**TG 16:0_16:1_17:1**

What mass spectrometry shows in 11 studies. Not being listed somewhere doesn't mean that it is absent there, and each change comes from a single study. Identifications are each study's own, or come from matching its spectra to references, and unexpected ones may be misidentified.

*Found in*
MIA PaCa-2 cells (Homo sapiens) | 2 studies
lung (Mus musculus) | 2 studies
subcutaneous adipose tissue (Homo sapiens) | 1 study
visceral adipose tissue (Homo sapiens) | 1 study
HCT116 spheroids (Homo sapiens) | 1 study
HT-29 spheroids (Homo sapiens) | 1 study
blood plasma (Homo sapiens) | 1 study
PANC-1 cells (Homo sapiens) | 1 study
lung (Mus musculus with Mycobacterium tuberculosis) | 1 study
bone marrow myeloid cells (Mus musculus) | 1 study
liver (Mus musculus) | 1 study
liver tumor (Mus musculus) | 1 study

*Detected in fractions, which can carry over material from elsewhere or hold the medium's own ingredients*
skeletal muscle, mitochondria (Mus musculus) | 1 study

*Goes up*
diabetic kidney disease vs healthy control — blood plasma of adult human donors — 1.8× (n=15)
3 days after induction of differentiation vs preadipocytes — primary human subcutaneous white preadipocytes expanded in culture and differentiated into adipocytes — 4.3× (n=3)
obese vs lean, subcutaneous depot — subcutaneous white adipose tissue pools from humans — 1.8× (n=3)